## Arabidopsis thaliana 11-beta-hydroxysteroid dehydrogenase-like 6 (HSD6) [Q9LUE4]

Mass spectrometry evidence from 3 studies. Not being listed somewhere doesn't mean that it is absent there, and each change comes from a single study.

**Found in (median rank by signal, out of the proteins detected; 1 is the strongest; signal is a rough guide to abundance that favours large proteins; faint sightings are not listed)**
  seed | no. 1700 of 7800 (1 study)
  dry seed | no. 1700 of 2800 (1 study)

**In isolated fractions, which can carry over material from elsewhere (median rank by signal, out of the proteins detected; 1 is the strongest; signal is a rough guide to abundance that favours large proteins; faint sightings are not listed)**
  seed, polysomes | no. 330 of 5300 (1 study)
  seed, monosomes | no. 700 of 6300 (1 study)

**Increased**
  Cvi-0 vs Col-0, imbibed seeds, monosomal fraction [seeds of Arabidopsis thaliana accession Cvi-0 vs seeds of Arabidopsis thaliana accession Col-0]: 7.2× (n=3)
  Cvi-0 vs Col-0, imbibed seeds, polysomal fraction [seeds of Arabidopsis thaliana accession Cvi-0 vs seeds of Arabidopsis thaliana accession Col-0]: 2.7× (n=3)

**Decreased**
  imbibed (48 h) vs freshly harvested seeds, polysomal fraction [seeds of Arabidopsis thaliana accession Col-0]: 10× (n=3)